## SAOUHSC_01816 – Uncharacterized peptidase SAOUHSC_01816 in Staphylococcus aureus

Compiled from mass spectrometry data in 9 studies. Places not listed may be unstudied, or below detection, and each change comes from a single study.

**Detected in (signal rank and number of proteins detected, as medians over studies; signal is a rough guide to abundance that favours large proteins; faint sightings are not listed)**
cultured cells | rank 450 of 1400 (9 studies, middle half 330 to 540)

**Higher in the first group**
A549 cell infection environment vs TSB medium, in ciprofloxacin-sensitive Staphylococcus aureus (strain NCTC 8325 background): 1.9x (n=3)
3.13 µM I16 vs DMSO, exponential phase, in Staphylococcus aureus NCTC 8325 cultures in exponential growth phase: 1.6x (n=3)
3.13 µM I16 vs DMSO, stationary phase, in Staphylococcus aureus NCTC 8325 cultures in stationary growth phase: 1.6x (n=3)